# Os01g0255000 – Os01g0255000 protein, Oryza sativa

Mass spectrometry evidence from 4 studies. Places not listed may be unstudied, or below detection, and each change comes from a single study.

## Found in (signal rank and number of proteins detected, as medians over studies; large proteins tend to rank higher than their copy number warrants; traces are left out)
  leaf | #1600 of 8200 (2 studies, 1200 to 2000)
  seedling | #1800 of 4200 (1 study)
  shoot | #2000 of 4300 (1 study)
  shoot (Oryza sativa with Rhizoctonia solani) | #2100 of 4300 (1 study)